## Xenopus tropicalis eif4a1 (RNA helicase) [Q5XGH1]

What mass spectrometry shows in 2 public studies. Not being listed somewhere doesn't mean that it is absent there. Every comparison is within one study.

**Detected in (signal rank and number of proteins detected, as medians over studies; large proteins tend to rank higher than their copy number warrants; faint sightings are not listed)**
- embryo	rank 130 of 1900 (1 study)
- toe tip with claw	rank 260 of 2100 (1 study)
- toe tip	rank 350 of 2300 (1 study)
- back skin	rank 440 of 2100 (1 study)

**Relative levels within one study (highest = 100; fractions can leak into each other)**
- toe tip with claw 100, toe tip 54, back skin 46

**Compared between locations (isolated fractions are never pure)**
- clawed inner toe tips vs back skin [Xenopus tropicalis]: 2.1× higher (n=3)